# Mus musculus Tmprss6 Transmembrane protease serine 6

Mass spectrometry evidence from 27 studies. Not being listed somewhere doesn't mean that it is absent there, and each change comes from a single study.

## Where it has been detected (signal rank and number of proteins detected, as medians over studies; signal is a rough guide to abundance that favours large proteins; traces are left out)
liver: no. 3600 of 6400 (25 studies, middle half 3300 to 3800)
colon: no. 4600 of 8800 (1 study)
hepatocytes: no. 4900 of 7100 (2 studies, 4600 to 5300)

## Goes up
p62 T352A knock-in vs p62 wild type, both with hepatocyte Atg7 knockout [cytoplasmic fraction of livers from 3-month-old C57BL/6 mice]: 1.9×

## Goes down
hepatocyte-specific Atg7 knockout vs control [cytoplasmic fraction of livers from 3-month-old C57BL/6 mice]: 2.1×

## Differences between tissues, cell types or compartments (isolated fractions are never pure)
liver vs brain [Mus musculus]: 7.3× higher (n=2)